## MG O-18:1

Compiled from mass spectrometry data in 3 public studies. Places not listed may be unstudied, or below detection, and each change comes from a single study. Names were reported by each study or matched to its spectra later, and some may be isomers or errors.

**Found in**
- frontal cortex (Homo sapiens) | 1 study
- epididymal adipose tissue (Mus musculus) | 1 study
- cerebral cortex (Mus musculus) | 1 study
- liver (Mus musculus) | 1 study
- skeletal muscle (Mus musculus) | 1 study

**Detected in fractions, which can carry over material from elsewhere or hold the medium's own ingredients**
- frontal cortex, extracellular vesicles (Homo sapiens) | 1 study

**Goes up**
- liver of male C57BL/6J mice; aged (112 weeks) vs young (8 weeks): 2.6-fold (n=5)